CANX (Calnexin), Equus caballus

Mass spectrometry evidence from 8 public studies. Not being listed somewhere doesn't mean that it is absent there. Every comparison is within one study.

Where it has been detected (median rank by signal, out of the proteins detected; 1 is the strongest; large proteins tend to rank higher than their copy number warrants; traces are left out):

* myofibroblasts	no. 130 of 3200 (1 study)
* right ventricle	no. 270 of 4600 (1 study)
* superficial digital flexor tendon	no. 370 of 4600 (1 study)
* common digital extensor tendon	no. 470 of 3800 (1 study)
* dental pulp	no. 230 of 880 (1 study)
* deep digital flexor tendon	no. 490 of 3900 (1 study)
* right atrium	no. 510 of 3900 (2 studies, 200 to 810)
* left ventricle	no. 560 of 3600 (2 studies, 220 to 910)
* endometrium	no. 530 of 2000 (1 study)
* left atrium	no. 740 of 3100 (3 studies, 320 to 770)
* articular cartilage	no. 1300 of 3000 (1 study)